DNA replication licensing factor MCM2 (mcm2), Danio rerio

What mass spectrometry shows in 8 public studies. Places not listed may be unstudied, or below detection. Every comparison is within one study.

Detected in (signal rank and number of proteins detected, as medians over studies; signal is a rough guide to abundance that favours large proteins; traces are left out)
• embryo	no. 240 of 2700 (2 studies, 120 to 370)
• testis	no. 200 of 1100 (1 study)
• PAC2 cells	no. 530 of 6400 (1 study)
• endothelial cells	no. 550 of 2000 (1 study)
• larva	no. 730 of 1300 (1 study)
• larval trunk	no. 2000 of 5700 (1 study)
• sperm	no. 2800 of 4700 (1 study)

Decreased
• day 14 (stationary phase) vs day 8 (exponential phase), in zebrafish PAC2 embryonic cell line cultured cells: 1.7× (n=4)
• day 28 (late stationary phase) vs day 4 (early exponential phase), in zebrafish PAC2 embryonic cell line cultured cells: 5.1× (n=3)
• day 18 (early stationary phase) vs day 7 (mid-exponential phase), in zebrafish PAC2 embryonic cell line cultured cells: 4× (n=3)